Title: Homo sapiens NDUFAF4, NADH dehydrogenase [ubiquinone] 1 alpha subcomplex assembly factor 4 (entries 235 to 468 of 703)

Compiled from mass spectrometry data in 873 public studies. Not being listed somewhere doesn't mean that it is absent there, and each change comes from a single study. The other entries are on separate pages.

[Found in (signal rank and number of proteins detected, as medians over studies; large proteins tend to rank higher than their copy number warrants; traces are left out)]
- NALM-6 cells | no. 2700 of 8100 (1 study)
- astrocytes | no. 2300 of 5600 (1 study)
- BT-549 cells | no. 2600 of 7000 (3 studies, 2100 to 3500)
- SK-BR-3 cells | no. 2300 of 5600 (3 studies, 1600 to 2300)
- hippocampal graft (Homo sapiens with Mus musculus) | no. 2700 of 7600 (1 study)
- renal proximal tubular epithelial cells | no. 2400 of 6400 (1 study)
- A549-ACE2 cells (Homo sapiens with Severe acute respiratory syndrome coronavirus 2) | no. 2300 of 5700 (3 studies, 2200 to 2900)
- gastric cancer cell lines | no. 2700 of 7500 (1 study)
- kidney tubulointerstitium | no. 2600 of 6800 (1 study)
- A549-ACE2 cells | no. 2300 of 5700 (3 studies, 2100 to 2400)
- cerebral cortex | no. 2300 of 5500 (4 studies, 2000 to 4500)
- SK-MEL-147 cells | no. 2800 of 8000 (1 study)
- Expi293F cells | no. 1800 of 3400 (1 study)
- K562 cells | no. 2400 of 5900 (21 studies, middle half 1500 to 3000)
- iPSC-derived neurons | no. 2600 of 6900 (5 studies, 1300 to 4100)
- memory T cells | no. 2300 of 5500 (1 study)
- Hs 578T cells | no. 2400 of 5600 (2 studies, 1500 to 3200)
- iPSC-derived midbrain progenitor cells | no. 2600 of 6700 (1 study)
- cerebral organoids | no. 2600 of 6800 (5 studies, 2000 to 3000)
- lung microvascular endothelial cells | no. 2100 of 4600 (1 study)
- skeletal muscle | no. 1700 of 2900 (6 studies, 1100 to 3200)
- PC-3 cells | no. 2600 of 6600 (8 studies, middle half 2000 to 3000)
- MOLM-13 cells | no. 2400 of 5800 (3 studies, 1700 to 2400)
- NUGC-4 cells | no. 1500 of 2300 (1 study)
- KGN cells | no. 2100 of 4200 (2 studies, 2000 to 2100)
- HBLAK cells | no. 1600 of 2400 (1 study)
- U1 cells (Homo sapiens with Human immunodeficiency virus 1) | no. 2500 of 6400 (1 study)
- kidney organoids | no. 2100 of 4200 (1 study)
- HFFF-TERT fibroblasts (Homo sapiens with human cytomegalovirus) | no. 2400 of 5800 (1 study)
- OE33 cells | no. 2200 of 4600 (2 studies, 1600 to 2700)
- IGROV1 cells | no. 2300 of 5200 (1 study)
- Jurkat cells | no. 2500 of 6300 (14 studies, middle half 1700 to 2800)
- HepaRG cells | no. 1600 of 2400 (1 study)
- OE19 cells | no. 1800 of 3200 (1 study)
- ARPE-19 cells | no. 2900 of 8300 (1 study)
- mesangial cells | no. 2700 of 6800 (1 study)
- CD4+ T cells | no. 2800 of 7700 (2 studies, 1100 to 4600)
- double-positive cells | no. 2400 of 5800 (1 study)
- 1BR3-hTERT cells | no. 2800 of 7400 (1 study)
- BT40 cells | no. 2200 of 4600 (1 study)
- MCF7 and T47D cells | no. 2800 of 7400 (1 study)
- OCI-AML3 cells | no. 2100 of 4300 (3 studies, 2000 to 2900)
- aortic endothelial cells | no. 3000 of 8600 (1 study)
- brown adipocytes | no. 1800 of 3100 (1 study)
- glioma stem cells | no. 2700 of 7000 (3 studies, 2200 to 3300)
- urinary bladder | no. 2200 of 4600 (1 study)
- glioblastoma cells | no. 2400 of 5400 (4 studies, 1000 to 5300)
- iPSC-derived macrophages | no. 2400 of 5300 (3 studies, 1600 to 2700)
- A549-ACE2 cells (Homo sapiens with Severe acute respiratory syndrome-related coronavirus) | no. 2500 of 5700 (1 study)
- ML-2 cells | no. 2500 of 5800 (1 study)
- naive pluripotent stem cells | no. 2100 of 4300 (1 study)
- pancreatic islets | no. 2500 of 5800 (2 studies, 1300 to 3700)
- MV4-11 cells | no. 2700 of 6700 (4 studies, 2000 to 3200)
- MelJuSo cells | no. 2700 of 6700 (1 study)
- neuroblastoma cells | no. 2000 of 3800 (1 study)
- BxPC-3 cells | no. 1900 of 3400 (2 studies, 1900 to 2000)
- SD-1 cells | no. 2500 of 5700 (1 study)
- MKN45 cells | no. 1600 of 2400 (1 study)
- KG-1a cells | no. 2600 of 6000 (1 study)
- dermal microvascular endothelial cells | no. 2700 of 6700 (2 studies, 2200 to 3300)
- SaOS-2 cells | no. 2500 of 5400 (2 studies, 2000 to 2900)
- HCT116 cells | no. 2600 of 6100 (22 studies, middle half 2100 to 2800)
- skin-derived mast cells | no. 2100 of 4100 (1 study)
- SKOV3-IP1 cells | no. 2700 of 6300 (1 study)
- melanoma | no. 2900 of 7300 (1 study)
- EOL-1 cells | no. 2600 of 5900 (1 study)
- A549 cells (Homo sapiens with Simian adenovirus Y25 with Severe acute respiratory syndrome coronavirus 2) | no. 2700 of 6400 (1 study)
- mobilized peripheral blood CD34+ cells | no. 3100 of 8300 (1 study)
- MDA-MB-231 cells | no. 2500 of 5700 (20 studies, middle half 2200 to 2700)
- fibroblasts | no. 2800 of 6800 (3 studies, 1900 to 4400)
- kidney tubular epithelial cells | no. 3300 of 9200 (1 study)
- SUM159PT cells | no. 2500 of 5600 (5 studies, 2100 to 3800)
- OCI-AML5 cells | no. 2600 of 5900 (1 study)
- foreskin fibroblasts | no. 2900 of 7200 (1 study)
- iPSC-derived endothelial cells | no. 2800 of 6700 (1 study)
- brain endothelial cells | no. 3200 of 8500 (1 study)
- colon goblet cells | no. 2800 of 6800 (1 study)
- skin tumor | no. 2800 of 6500 (1 study)
- lung endothelial cells | no. 3200 of 8500 (1 study)
- urothelial tumor cells | no. 2100 of 3700 (1 study)
- DKFZ-BT66 cells | no. 2600 of 5700 (1 study)
- CuFi-5 cells | no. 2100 of 3700 (1 study)
- ES-2 cells | no. 2400 of 4800 (1 study)
- DAOY cells | no. 2900 of 7000 (1 study)
- cancer-associated fibroblasts | no. 2900 of 6700 (2 studies, 2500 to 3200)
- T47D cells | no. 2500 of 5200 (6 studies, 1500 to 3300)
- NIH:OVCAR-3 cells | no. 2500 of 4900 (1 study)
- colon organoids | no. 3000 of 7500 (1 study)
- NB4 cells | no. 2400 of 4900 (2 studies, 2200 to 2700)
- telencephalic organoids | no. 2700 of 5900 (1 study)
- trophoblast stem cells | no. 2500 of 5200 (2 studies, 2200 to 2900)
- HUVEC | no. 2800 of 6500 (5 studies, 2000 to 3300)
- OMM2.5 cells | no. 2000 of 3400 (1 study)
- medulloblastoma | no. 3100 of 7700 (2 studies, 2500 to 3600)
- urothelial tumoroids | no. 2200 of 3800 (1 study)
- A375R cells | no. 2600 of 5600 (1 study)
- femoral artery | no. 2100 of 3600 (1 study)
- A375 cells | no. 2800 of 6100 (11 studies, middle half 2300 to 3000)
- neural stem cells | no. 3200 of 8400 (2 studies, 2400 to 4100)
- bile duct | no. 2400 of 4600 (1 study)
- embryonic stem cells | no. 3200 of 8100 (4 studies, 2500 to 3400)
- iPSC-derived myoblasts | no. 2700 of 5700 (1 study)
- craniopharyngioma | no. 2100 of 3600 (1 study)
- A549-hACE2 cells | no. 2900 of 6700 (1 study)
- EBC-1 cells | no. 2500 of 5000 (2 studies, 1800 to 3300)
- EA.hy926 cells | no. 3200 of 7900 (2 studies, 2100 to 4300)
- iPSC-derived astrocytes | no. 3000 of 6800 (2 studies, 1200 to 4700)
- acute myeloid leukemia cells | no. 2400 of 4300 (1 study)
- KM12 cells | no. 2700 of 5500 (2 studies, 2600 to 2700)
- WaGa cells (Homo sapiens with Merkel cell polyomavirus) | no. 2300 of 4200 (1 study)
- U251 cells | no. 2900 of 6600 (2 studies, 2900 to 3000)
- colorectal tumor | no. 3000 of 7000 (2 studies, 2400 to 3700)
- kidney cortex | no. 2800 of 6200 (1 study)
- MCF-7 cells | no. 3000 of 6900 (15 studies, middle half 2700 to 3400)
- umbilical vein endothelial cells | no. 2800 of 5900 (3 studies, 2100 to 4100)
- HMC3 cells | no. 3300 of 8100 (2 studies, 2300 to 4300)
- differentiated neural progenitor cells | no. 2800 of 5900 (1 study)
- Ewing sarcoma xenograft tumors (Homo sapiens with Mus musculus) | no. 2700 of 5600 (1 study)
- THP-1 macrophages (Homo sapiens with Vaccinia virus) | no. 3100 of 7200 (1 study)
- Panc-1 cells | no. 3000 of 6600 (5 studies, 1900 to 3100)
- GAMG cells | no. 3100 of 7000 (2 studies, 2800 to 3300)
- liver endothelial cells | no. 3400 of 8400 (1 study)
- A549-hACE2 cells (Homo sapiens with Severe acute respiratory syndrome coronavirus 2) | no. 3000 of 6700 (1 study)
- PSN1 cells | no. 3500 of 8900 (1 study)
- U2OS cells | no. 3000 of 6700 (10 studies, middle half 2400 to 3700)
- Caco-2 cells | no. 2800 of 5700 (4 studies, 1900 to 3800)
- organotypic epidermis | no. 3000 of 6700 (1 study)
- MOLT-4 cells | no. 2800 of 5600 (2 studies, 2300 to 3200)
- Kasumi-1 cells | no. 2600 of 5000 (2 studies, 2300 to 2900)
- exocrine pancreas | no. 2800 of 5800 (2 studies, 2200 to 3400)
- kidney endothelial cells | no. 3400 of 8500 (1 study)
- skin | no. 2600 of 4800 (1 study)
- HaCaT cells | no. 3100 of 7100 (4 studies, 2400 to 3500)
- pancreatic tumor | no. 3400 of 8200 (2 studies, 3300 to 3400)
- cardiac endothelial cells | no. 3400 of 8400 (1 study)
- CaOV3 cells | no. 2700 of 5000 (1 study)
- A549 cells | no. 3100 of 6900 (21 studies, middle half 2700 to 3300)
- MFM223 and MDA-MB-231 cells | no. 3100 of 6900 (1 study)
- JeKo-1 cells | no. 2800 of 5500 (1 study)
- SK-N-BE(2) cells (Homo sapiens with Human alphaherpesvirus 3) | no. 2800 of 5600 (1 study)
- SW1990 cells | no. 3200 of 7000 (1 study)
- AsPC-1 cells | no. 3100 of 6700 (1 study)
- ovarian tumor | no. 3300 of 7300 (3 studies, 1700 to 3500)
- GP2d cells | no. 3000 of 6200 (1 study)
- LNCaP AI cells | no. 3100 of 6700 (1 study)
- pluripotent stem cell-derived neurons | no. 2400 of 4100 (1 study)
- cervical squamous cell carcinoma cells | no. 3100 of 6300 (1 study)
- THP-1 macrophages | no. 2800 of 5200 (6 studies, 2100 to 3100)
- midbrain organoids | no. 3100 of 6300 (1 study)
- BT-474 cells | no. 2900 of 5600 (3 studies, 2100 to 3000)
- peripheral blood leukemia cells | no. 2900 of 5600 (3 studies, 2800 to 3100)
- MDA-MB-231-LM2 cells | no. 2900 of 5600 (1 study)
- colon cancer cells | no. 3100 of 6100 (1 study)
- hCMEC/D3 cells | no. 2900 of 5500 (2 studies, 1800 to 4000)
- breast tumor | no. 2700 of 4900 (3 studies, 2100 to 3500)
- THP-1 cells (Homo sapiens with Semliki Forest virus) | no. 2800 of 4900 (1 study)
- RCC4 cells | no. 3100 of 6300 (1 study)
- HepAD38 cells | no. 2600 of 4400 (1 study)
- Caco-2 cells (Homo sapiens with Severe acute respiratory syndrome coronavirus 2) | no. 2800 of 5100 (4 studies, 2600 to 3400)
- AGS cells | no. 3200 of 6500 (2 studies, 3000 to 3400)
- transplanted colon organoids | no. 2700 of 4700 (1 study)
- monocyte-derived macrophages | no. 3000 of 5800 (4 studies, 1400 to 3800)
- CA1 region of hippocampus | no. 2900 of 5300 (1 study)
- liver metastasis | no. 3300 of 7000 (1 study)
- stem cell-derived cerebral organoids | no. 3000 of 5600 (1 study)
- A549 cells (Homo sapiens with Influenza B virus) | no. 2900 of 5300 (1 study)
- H441 cells | no. 3500 of 7700 (2 studies, 3200 to 3800)
- N/TERT keratinocytes | no. 2700 of 4700 (1 study)
- substantia nigra | no. 2800 of 5000 (2 studies, 2200 to 3400)
- stem cell-derived cardiomyocyte aggregates | no. 2500 of 4000 (1 study)
- mesenchymal stem cells | no. 3200 of 6300 (3 studies, 1800 to 4900)
- pancreas | no. 3200 of 6400 (3 studies, 1800 to 4300)
- lymphoma cell lines | no. 3800 of 9100 (1 study)
- jejunal mucosa | no. 3200 of 6400 (1 study)
- perirhinal cortex | no. 2800 of 4900 (1 study)
- colon | no. 3000 of 5600 (2 studies, 2700 to 3300)
- frontal cortex | no. 3000 of 5500 (2 studies, 1800 to 4100)
- Ishikawa cells | no. 3000 of 5400 (2 studies, 1800 to 4100)
- teratoma | no. 2400 of 3400 (1 study)
- blood outgrowth endothelial cells | no. 3700 of 8300 (1 study)
- QBI-293 cells | no. 3400 of 7000 (1 study)
- OVSAHO cells | no. 2900 of 5000 (1 study)
- hippocampus | no. 2600 of 4200 (3 studies, 2400 to 3100)
- brain organoids (Homo sapiens with Oropouche virus) | no. 2900 of 5200 (1 study)
- iPSC-derived podocytes | no. 2400 of 3400 (1 study)
- liver | no. 2900 of 5100 (11 studies, middle half 2600 to 3400)
- peripheral blood AML blasts | no. 3000 of 5500 (1 study)
- hepatocytes | no. 2900 of 5100 (3 studies, 2300 to 3000)
- DU145 cells | no. 3300 of 6200 (2 studies, 3100 to 3400)
- jejunal enteroids | no. 3400 of 6700 (1 study)
- premotor cortex | no. 2500 of 3700 (1 study)
- endometrium | no. 2600 of 4000 (1 study)
- HPNE cells | no. 2900 of 4900 (1 study)
- UT-7 cells | no. 3200 of 5900 (1 study)
- SK-N-SH cells (Homo sapiens with Severe acute respiratory syndrome coronavirus 2) | no. 2900 of 4600 (1 study)
- lung adenocarcinoma cells | no. 3500 of 7100 (2 studies, 2000 to 5100)
- LX-2 cells | no. 3600 of 7300 (2 studies, 3200 to 4000)
- Panc 10.05 cells | no. 3100 of 5500 (1 study)
- trophectoderm-like cells | no. 3900 of 8600 (1 study)
- cholangiocytes | no. 3700 of 7500 (1 study)
- EGI-1 cells | no. 3200 of 5800 (1 study)
- brain microvascular endothelial cells | no. 3400 of 6500 (2 studies, 2900 to 4000)
- MRC-5 cells (Homo sapiens with Simian adenovirus Y25 with Severe acute respiratory syndrome coronavirus 2) | no. 3300 of 5900 (1 study)
- entorhinal cortex | no. 3000 of 4800 (1 study)
- KYSE-270 cells | no. 3900 of 8300 (1 study)
- HFF-1 cells | no. 3200 of 5400 (3 studies, 2200 to 3700)
- esophagus | no. 3000 of 4700 (2 studies, 2300 to 3600)
- TEX cells | no. 3600 of 6800 (1 study)
- T2 cells | no. 3000 of 4700 (1 study)
- SU.86.86 cells | no. 3900 of 7900 (1 study)
- bone marrow mesenchymal stromal cells | no. 3300 of 5800 (1 study)
- A549 cells (Homo sapiens with Human adenovirus C serotype 5) | no. 3300 of 5600 (1 study)
- Ewing sarcoma cells | no. 3700 of 7300 (1 study)
- MRC-5 cells | no. 3400 of 5900 (1 study)
- bronchial epithelial cells | no. 3300 of 5500 (1 study)
- myotubes | no. 3100 of 4800 (1 study)
- A549 cells (Homo sapiens with Severe acute respiratory syndrome coronavirus 2) | no. 3000 of 4500 (3 studies, 1800 to 4400)
- AC16 cells | no. 3600 of 6500 (2 studies, 3100 to 4000)
- MD55A3 cells | no. 3900 of 7700 (1 study)
- HUVEC-CS cells | no. 3400 of 5900 (1 study)
- liver sinusoidal endothelial cells | no. 3700 of 6800 (1 study)
- dermal lymphatic endothelial cells | no. 3100 of 4600 (1 study)
- cortical organoids | no. 3200 of 4900 (3 studies, 1700 to 4000)
- T cells | no. 3100 of 4800 (4 studies, 2500 to 3500)
- head and neck squamous cell carcinoma tumor | no. 4300 of 9200 (1 study)
- colon mucosa | no. 3200 of 4900 (1 study)
- bronchial epithelial cells (Homo sapiens with Severe acute respiratory syndrome-related coronavirus) | no. 3300 of 5400 (1 study)
- skin fibroblasts | no. 3900 of 7300 (2 studies, 3300 to 4500)
- SEM cells | no. 4100 of 8100 (1 study)
- colorectal adenoma | no. 3300 of 5200 (2 studies, 3100 to 3500)
- ERα-CALUX cells | no. 3100 of 4700 (1 study)
- placenta barrier model | no. 3800 of 7000 (1 study)
- granulosa cells | no. 3100 of 4600 (3 studies, 1400 to 3200)
- HFFF-TERT fibroblasts (Homo sapiens with Human betaherpesvirus 5) | no. 3800 of 7000 (2 studies, 3500 to 4200)